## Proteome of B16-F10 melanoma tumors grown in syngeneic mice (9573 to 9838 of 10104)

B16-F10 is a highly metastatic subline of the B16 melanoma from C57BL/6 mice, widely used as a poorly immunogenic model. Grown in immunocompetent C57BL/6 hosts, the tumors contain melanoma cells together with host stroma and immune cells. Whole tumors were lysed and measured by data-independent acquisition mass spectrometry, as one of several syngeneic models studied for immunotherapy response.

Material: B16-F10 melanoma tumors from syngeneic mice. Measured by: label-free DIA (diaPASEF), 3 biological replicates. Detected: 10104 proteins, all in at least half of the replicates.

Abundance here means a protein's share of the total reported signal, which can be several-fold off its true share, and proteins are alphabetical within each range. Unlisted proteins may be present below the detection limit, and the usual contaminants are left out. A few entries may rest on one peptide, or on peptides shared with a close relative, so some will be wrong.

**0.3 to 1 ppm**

| gene | protein id | description |
| --- | --- | --- |
| Abca17 | E9PX95 | ATP-binding cassette sub-family A member 17 |
| Abtb1 | Q99LJ2 | Ankyrin repeat and BTB/POZ domain-containing protein 1 |
| Ackr3 | P56485 | Atypical chemokine receptor 3 |
| Acsbg1 | Q99PU5 | Long-chain-fatty-acid--CoA ligase ACSBG1 |
| Adamtsl1 | Q8BLI0 | ADAMTS-like protein 1 |
| Adap2 | Q8R2V5 | Arf-GAP with dual PH domain-containing protein 2 |
| Afmid | Q8K4H1 | Kynurenine formamidase |
| Afp | P02772 | Alpha-fetoprotein |
| Ago3 | Q8CJF9 | Protein argonaute-3 |
| Amotl2 | Q8K371 | Angiomotin-like protein 2 |
| Anapc13 | Q8R034 | Anaphase-promoting complex subunit 13 |
| Ang | P21570 | Angiogenin |
| Apobec1 | P51908 | C->U-editing enzyme APOBEC-1 |
| Arhgap28 | Q8BN58 | Rho GTPase-activating protein 28 |
| Arhgap42 | B2RQE8 | Rho GTPase-activating protein 42 |
| Armcx2 | Q6A058 | Armadillo repeat-containing X-linked protein 2 |
| Atg10 | Q8R1P4 | Ubiquitin-like-conjugating enzyme ATG10 |
| Atp13a4 | Q5XF90 | Probable cation-transporting ATPase 13A4 |
| Axin2 | O88566 | Axin-2 |
| Cacnb2 | Q8CC27 | Voltage-dependent L-type calcium channel subunit beta-2 |
| Calhm5 | Q8R100 | Calcium homeostasis modulator protein 5 |
| Calhm6 | Q8C9E8 | Calcium homeostasis modulator protein 6 |
| Castor1 | Q9CWQ8 | Cytosolic arginine sensor for mTORC1 subunit 1 |
| Catsperg2 | C6KI89 | Cation channel sperm-associated auxiliary subunit gamma 2 |
| Ccdc32 | Q8BS39 | Coiled-coil domain-containing protein 32 |
| Cchcr1 | Q8K2I2 | Coiled-coil alpha-helical rod protein 1 |
| Ccp110 | Q7TSH4 | Centriolar coiled-coil protein of 110 kDa |
| Cd209d | Q91ZW8 | CD209 antigen-like protein D |
| Cd3e | P22646 | T-cell surface glycoprotein CD3 epsilon chain |
| Cd80 | Q00609 | T-lymphocyte activation antigen CD80 |
| Cd86 | P42082 | T-lymphocyte activation antigen CD86 |
| Cdc14a | Q6GQT0 | Dual specificity protein phosphatase CDC14A |
| Cdc42ep2 | Q8JZX9 | Cdc42 effector protein 2 |
| Ceacam2 | Q925P2 | Cell adhesion molecule CEACAM2 |
| Cenpl | Q3U3S3 | Centromere protein L |
| Cep120 | Q7TSG1 | Centrosomal protein of 120 kDa |
| Cep152 | A2AUM9 | Centrosomal protein of 152 kDa |
| Cep57 | Q8CEE0 | Centrosomal protein of 57 kDa |
| Cep72 | Q9D3R3 | Centrosomal protein of 72 kDa |
| Cep95 | Q8BVV7 | Centrosomal protein of 95 kDa |
| Chfr | Q810L3 | E3 ubiquitin-protein ligase CHFR |
| Chl1 | P70232 | Neural cell adhesion molecule L1-like protein |
| Chst1 | Q9EQC0 | Carbohydrate sulfotransferase 1 |
| Chst2 | Q80WV3 | Carbohydrate sulfotransferase 2 |
| Cilp | Q66K08 | Cartilage intermediate layer protein 1 |
| Clca2 | Q8BG22 | Calcium-activated chloride channel regulator 2 |
| Cmc4 | Q61908 | Cx9C motif-containing protein 4 |
| Cnih1 | O35372 | Protein cornichon homolog 1 |
| Cntln | A2AM05 | Centlein |
| Cntrob | Q8CB62 | Centrobin |
| Cpm | Q80V42 | Carboxypeptidase M |
| Crlf2 | Q8CII9 | Cytokine receptor-like factor 2 |
| Cry2 | Q9R194 | Cryptochrome-2 |
| Csrnp2 | Q8BGQ2 | Cysteine/serine-rich nuclear protein 2 |
| Cxcr3 | O88410 | C-X-C chemokine receptor type 3 |
| Dcaf17 | Q3TUL7 | DDB1- and CUL4-associated factor 17 |
| Dclk2 | Q6PGN3 | Serine/threonine-protein kinase DCLK2 |
| Dgcr6 | O35347 | Protein DGCR6 |
| Dnah12 | Q3V0Q1 | Dynein axonemal heavy chain 12 |
| Dph3 | Q8K0W9 | Diphthamide biosynthesis protein 3 |
| Dtwd1 | Q9D8U7 | tRNA-uridine aminocarboxypropyltransferase 1 |
| Dusp28 | Q8BTR5 | Dual specificity phosphatase 28 |
| Dynll2 | Q9D0M5 | Dynein light chain 2, cytoplasmic |
| Ebf3 | O08791 | Transcription factor COE3 |
| Efna5 | O08543 | Ephrin-A5 |
| Efnb2 | P52800 | Ephrin-B2 |
| Eif1b | Q9CXU9 | Eukaryotic translation initiation factor 1b |
| Enho | Q8K1D8 | Adropin |
| Evi2a | P20934 | Protein EVI2A |
| F2r | P30558 | Proteinase-activated receptor 1 |
| Fam107b | Q3TGF2 | Protein FAM107B |
| Fancm | Q8BGE5 | Fanconi anemia group M protein homolog |
| Fbxw5 | Q9QXW2 | F-box/WD repeat-containing protein 5 |
| Fchsd1 | Q6PFY1 | F-BAR and double SH3 domains protein 1 |
| Fgd2 | Q8BY35 | FYVE, RhoGEF and PH domain-containing protein 2 |
| Ficd | Q8BIX9 | Protein adenylyltransferase FICD |
| Fli1 | P26323 | Friend leukemia integration 1 transcription factor |
| Flrt3 | Q8BGT1 | Leucine-rich repeat transmembrane protein FLRT3 |
| Fmo2 | Q8K2I3 | Dimethylaniline monooxygenase [N-oxide-forming] 2 |
| Foxr2 | Q3UM89 | Forkhead box protein R2 |
| Fuz | Q3UYI6 | Protein fuzzy homolog |
| Fyb1 | O35601 | FYN-binding protein 1 |
| Gas2 | P11862 | Growth arrest-specific protein 2 |
| Gas6 | Q61592 | Growth arrest-specific protein 6 |
| Gdpd5 | Q640M6 | Glycerophosphodiester phosphodiesterase domain-containing protein 5 |
| Ghr | P16882 | Growth hormone receptor |
| Gimap8 | Q75N62 | GTPase IMAP family member 8 |
| Glipr1 | Q9CWG1 | Glioma pathogenesis-related protein 1 |
| Gpr171 | Q8BG55 | G-protein coupled receptor 171 |
| Grap | Q9CX99 | GRB2-related adapter protein |
| Gstcd | Q5RL51 | Glutathione S-transferase C-terminal domain-containing protein |
| Habp4 | Q9JKS5 | Intracellular hyaluronan-binding protein 4 |
| Hamp | Q9EQ21 | Hepcidin |
| Hdac7 | Q8C2B3 | Histone deacetylase 7 |
| Heg1 | E9Q7X6 | Protein HEG homolog 1 |
| Hhatl | Q9D1G3 | Protein-cysteine N-palmitoyltransferase HHAT-like protein |
| Hic1 | Q9R1Y5 | Hypermethylated in cancer 1 protein |
| Higd2a | Q9CQJ1 | HIG1 domain family member 2A |
| Hipk1 | O88904 | Homeodomain-interacting protein kinase 1 |
| Hoatz | Q80Y73 | Cilia- and flagella-associated protein HOATZ |
| Hoxd13 | P70217 | Homeobox protein Hox-D13 |
| Htra3 | Q9D236 | Serine protease HTRA3 |
| Iffo2 | Q8R2V2 | Intermediate filament family orphan 2 |
| Ighv1-61 | P01749 | Ig heavy chain V region 3 |
| Igsf10 | Q3V1M1 | Immunoglobulin superfamily member 10 |
| Il13ra1 | O09030 | Interleukin-13 receptor subunit alpha-1 |
| Il1r1 | P13504 | Interleukin-1 receptor type 1 |
| Il4r | P16382 | Interleukin-4 receptor subunit alpha |
| Ilrun | Q3TT38 | Protein ILRUN |
| Irf8 | P23611 | Interferon regulatory factor 8 |
| Irgc | Q8C262 | Interferon-inducible GTPase 5 |
| Itgb2l | Q3UV74 | Integrin beta-2-like protein |
| Itgb3bp | Q9CQ82 | Centromere protein R |
| Itgb4 | A2A863 | Integrin beta-4 |
| Kcnu1 | O54982 | Potassium channel subfamily U member 1 |
| Kdr | P35918 | Vascular endothelial growth factor receptor 2 |
| Kif3c | O35066 | Kinesin-like protein KIF3C |
| Klf10 | O89091 | Krueppel-like factor 10 |
| Klhl36 | Q8R124 | Kelch-like protein 36 |
| Klhl6 | Q6V595 | Kelch-like protein 6 |
| Kmt2c | Q8BRH4 | Histone-lysine N-methyltransferase 2C |
| Lat | O54957 | Linker for activation of T-cells family member 1 |
| Lcmt2 | Q8BYR1 | tRNA wybutosine-synthesizing protein 4 |
| Lin52 | Q8CD94 | Protein lin-52 homolog |
| Lrfn4 | Q80XU8 | Leucine-rich repeat and fibronectin type-III domain-containing protein 4 |
| Magi3 | Q9EQJ9 | Membrane-associated guanylate kinase, WW and PDZ domain-containing protein 3 |
| Mapk11 | Q9WUI1 | Mitogen-activated protein kinase 11 |
| Mapkbp1 | Q6NS57 | Mitogen-activated protein kinase-binding protein 1 |
| Mark4 | Q8CIP4 | MAP/microtubule affinity-regulating kinase 4 |
| Mcm8 | Q9CWV1 | DNA helicase MCM8 |
| Mcpt1 | P11034 | Mast cell protease 1 |
| Mcub | Q810S1 | Calcium uniporter regulatory subunit MCUb, mitochondrial |
| Metrnl | Q8VE43 | Meteorin-like protein |
| Mettl23 | A2AA28 | Histone-arginine methyltransferase METTL23 |
| Mettl4 | Q3U034 | N(6)-adenine-specific methyltransferase METTL4 |
| Mier2 | Q3U3N0 | Mesoderm induction early response protein 2 |
| Mlx | O08609 | Max-like protein X |
| Mob3a | Q8BSU7 | MOB kinase activator 3A |
| Mybl2 | P48972 | Myb-related protein B |
| Mycb | Q6P8Z1 | Protein B-Myc |
| N4bp2l2 | Q8JZS6 | NEDD4-binding protein 2-like 2 |
| Nek3 | Q9R0A5 | Serine/threonine-protein kinase Nek3 |
| Nfkbie | O54910 | NF-kappa-B inhibitor epsilon |
| Nlgn4l/Nlgn2/Nlgn3 | B0F2B4 | Neuroligin 4-like |
| Notch1 | Q01705 | Neurogenic locus notch homolog protein 1 |
| Nphp3 | Q7TNH6 | Nephrocystin-3 |
| Nrif1 | Q923B3 | Neurotrophin receptor-interacting factor 1 |
| Nrif2 | Q921B4 | Neurotrophin receptor-interacting factor 2 |
| Nsun3 | Q8CCT7 | tRNA (cytosine(34)-C(5))-methyltransferase, mitochondrial |
| Odf2 | A3KGV1 | Outer dense fiber protein 2 |
| Orm1 | Q60590 | Alpha-1-acid glycoprotein 1 |
| Osbpl10 | S4R1M9 | Oxysterol-binding protein-related protein 10 |
| Patj | Q63ZW7 | InaD-like protein |
| Pbx1 | P41778 | Pre-B-cell leukemia transcription factor 1 |
| PcgF3 | Q8BTQ0 | Polycomb group RING finger protein 3 |
| Pcgf5 | Q3UK78 | Polycomb group RING finger protein 5 |
| Pde3b | Q61409 | cGMP-inhibited 3',5'-cyclic phosphodiesterase 3B |
| Pex39 | Q9D727 | Peroxisomal biogenesis factor 39 |
| Pgap4 | Q91YV9 | GPI-N-acetylgalactosamine transferase PGAP4 |
| Phf20 | Q8BLG0 | PHD finger protein 20 |
| Phf21a | Q6ZPK0 | PHD finger protein 21A |
| Phkg1 | P07934 | Phosphorylase b kinase gamma catalytic chain, skeletal muscle/heart isoform |
| Phkg2 | Q9DB30 | Phosphorylase b kinase gamma catalytic chain, liver/testis isoform |
| Pigr | O70570 | Polymeric immunoglobulin receptor |
| Pik3ap1 | Q9EQ32 | Phosphoinositide 3-kinase adapter protein 1 |
| Pkd1l1 | Q8R526 | Polycystin-1-like protein 1 |
| Plcb2 | A3KGF7 | 1-phosphatidylinositol 4,5-bisphosphate phosphodiesterase beta-2 |
| Plcd3 | Q8K2J0 | 1-phosphatidylinositol 4,5-bisphosphate phosphodiesterase delta-3 |
| Plekhh1 | Q80TI1 | Pleckstrin homology domain-containing family H member 1 |
| Plekhh2 | Q8C115 | Pleckstrin homology domain-containing family H member 2 |
| Pold4 | Q9CWP8 | DNA polymerase delta subunit 4 |
| Polh | Q9JJN0 | DNA polymerase eta |
| Ppp3cc | P48455 | Serine/threonine-protein phosphatase 2B catalytic subunit gamma isoform |
| Pprc1 | Q6NZN1 | Peroxisome proliferator-activated receptor gamma coactivator-related protein 1 |
| Prdm15 | E9Q8T2 | PR domain zinc finger protein 15 |
| Prg3 | Q9JL95 | Proteoglycan 3 |
| Prkcq | Q02111 | Protein kinase C theta type |
| Q8K2W9 | Q8K2W9 | Uncharacterized protein C14orf93 homolog |
| Rab36 | Q8CAM5 | Ras-related protein Rab-36 |
| Rad54b | Q6PFE3 | DNA repair and recombination protein RAD54B |
| Ramp2 | Q9WUP0 | Receptor activity-modifying protein 2 |
| Rap1gap2 | Q5SVL6 | Rap1 GTPase-activating protein 2 |
| Rbl2 | Q64700 | Retinoblastoma-like protein 2 |
| Rcor2 | Q8C796 | REST corepressor 2 |
| Reps2 | Q80XA6 | RalBP1-associated Eps domain-containing protein 2 |
| Rftn2 | Q8CHX7 | Raftlin-2 |
| Rfxap | Q8VCG9 | Regulatory factor X-associated protein |
| Rims2 | Q9EQZ7 | Regulating synaptic membrane exocytosis protein 2 |
| Rin1 | Q921Q7 | Ras and Rab interactor 1 |
| Rmi1 | Q9D4G9 | RecQ-mediated genome instability protein 1 |
| Rnf10 | Q3UIW5 | E3 ubiquitin-protein ligase RNF10 |
| Rnf146 | Q9CZW6 | E3 ubiquitin-protein ligase RNF146 |
| Rnf169 | E9Q7F2 | E3 ubiquitin-protein ligase RNF169 |
| Rnf19b | A2A7Q9 | E3 ubiquitin-protein ligase RNF19B |
| Rnf41 | Q8BH75 | E3 ubiquitin-protein ligase NRDP1 |
| Ror1 | Q9Z139 | Inactive tyrosine-protein kinase transmembrane receptor ROR1 |
| Rubcn | Q80U62 | Run domain Beclin-1-interacting and cysteine-rich domain-containing protein |
| S100g | P97816 | Protein S100-G |
| Sema6a | O35464 | Semaphorin-6A |
| Sema6b | O54951 | Semaphorin-6B |
| Senp2 | Q91ZX6 | Sentrin-specific protease 2 |
| Shisa5 | Q9D7I0 | Protein shisa-5 |
| Siah2 | Q06986 | E3 ubiquitin-protein ligase SIAH2 |
| Six1 | Q62231 | Homeobox protein SIX1 |
| Skil | Q60665 | Ski-like protein |
| Slc1a3 | P56564 | Excitatory amino acid transporter 1 |
| Slc22a15 | Q504N2 | Solute carrier family 22 member 15 |
| Slc4a4 | O88343 | Electrogenic sodium bicarbonate cotransporter 1 |
| Slf1 | Q8R3P9 | SMC5-SMC6 complex localization factor protein 1 |
| Smdt1 | Q9DB10 | Essential MCU regulator, mitochondrial |
| Smim15 | Q3UTD9 | Small integral membrane protein 15 |
| Snapc2 | Q91XA5 | snRNA-activating protein complex subunit 2 |
| Socs6 | Q9JLY0 | Suppressor of cytokine signaling 6 |
| Spata13 | Q5DU57 | Spermatogenesis-associated protein 13 |
| Spint1 | Q9R097 | Kunitz-type protease inhibitor 1 |
| Spn | P15702 | Leukosialin |
| Spp1 | P10923 | Osteopontin |
| Srd5a1 | Q68FF9 | 3-oxo-5-alpha-steroid 4-dehydrogenase 1 |
| Ssx2ip | Q8VC66 | Afadin- and alpha-actinin-binding protein |
| Stbd1 | Q8C7E7 | Starch-binding domain-containing protein 1 |
| Stil | Q60988 | SCL-interrupting locus protein homolog |
| Sulf2 | Q8CFG0 | Extracellular sulfatase Sulf-2 |
| Tbc1d10c | Q8C9V1 | Carabin |
| Tbc1d12 | Q6A039 | TBC1 domain family member 12 |
| Tbx15 | O70306 | T-box transcription factor TBX15 |
| Tcf7l1 | Q9Z1J1 | Transcription factor 7-like 1 |
| Tef | Q9JLC6 | Thyrotroph embryonic factor |
| Tent5a | D3Z5S8 | Terminal nucleotidyltransferase 5A |
| Tex9 | Q9D845 | Testis-expressed protein 9 |
| Tgfb2 | P27090 | Transforming growth factor beta-2 proprotein |
| Tmem106c | Q80VP8 | Transmembrane protein 106C |
| Tmtc2 | Q56A06 | Protein O-mannosyl-transferase TMTC2 |
| Tnfaip3 | Q60769 | Tumor necrosis factor alpha-induced protein 3 |
| Tnfrsf26 | P83626 | Tumor necrosis factor receptor superfamily member 26 |
| Traf5 | P70191 | TNF receptor-associated factor 5 |
| Trpt1 | Q8K3A2 | tRNA 2'-phosphotransferase 1 |
| Ttn | A2ASS6 | Titin |
| Tube1 | Q9D6T1 | Tubulin epsilon chain |
| Ubxn2a | Q99KJ0 | UBX domain-containing protein 2A |
| Ufsp1 | Q9CZP0 | Ufm1-specific protease 1 |
| Wsb1 | O54927 | WD repeat and SOCS box-containing protein 1 |
| Wwc1 | Q5SXA9 | Protein KIBRA |
| Xrcc2 | Q9CX47 | DNA repair protein XRCC2 |
| Yju2b | Q9D516 | Probable splicing factor YJU2B |
| Zbtb17 | Q60821 | Zinc finger and BTB domain-containing protein 17 |
| Zbtb41 | Q811F1 | Zinc finger and BTB domain-containing protein 41 |
| Zc2hc1a | Q8BJH1 | Zinc finger C2HC domain-containing protein 1A |
| Zdhhc18 | Q5Y5T2 | Palmitoyltransferase ZDHHC18 |
| Zfp120 | Q8BZW4 | Zinc finger protein 120 |
| Zfp3 | Q8BLB0 | Zinc finger protein 3 |
| Zfp30 | Q60585 | Zinc finger protein 30 |
| Zfp36 | P22893 | mRNA decay activator protein ZFP36 |
| Zfp57 | Q8C6P8 | Zinc finger protein 57 |
| Zfp60 | P16374 | Zinc finger protein 60 |
| Znf146 | Q8BQN6 | Zinc finger protein OZF |
| Znf182 | Q6P560 | Zinc finger protein 182 |
| Znf185 | Q62394 | Zinc finger protein 185 |
| Znf235 | Q61116 | Zinc finger protein 235 |
| Znf316 | Q6PGE4 | Zinc finger protein 316 |
| Znf394 | Q9Z1D9 | Zinc finger protein 394 |
| Znf445 | Q8R2V3 | Zinc finger protein 445 |
| Znf568 | E9PYI1 | Zinc finger protein 568 |
| Znf628 | Q8CJ78 | Zinc finger protein 628 |
| Znf728 | Q6P5C7 | Zinc finger protein 728 |
| Zswim6 | Q80TB7 | Zinc finger SWIM domain-containing protein 6 |
| Zzz3 | Q6KAQ7 | ZZ-type zinc finger-containing protein 3 |